Mus musculus Oxytocin-neurophysin 1 (Oxt)

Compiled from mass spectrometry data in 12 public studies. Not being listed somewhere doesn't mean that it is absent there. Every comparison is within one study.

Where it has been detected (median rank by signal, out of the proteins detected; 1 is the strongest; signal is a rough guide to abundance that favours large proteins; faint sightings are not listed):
cerebrospinal fluid [#590 of 1900 (4 studies, 360 to 650)]
hypothalamus [#1600 of 6000 (5 studies, 1000 to 1900)]
circle of Willis [#2400 of 4000 (1 study)]
brain [#6500 of 9900 (1 study)]
thalamus [#6200 of 8800 (1 study)]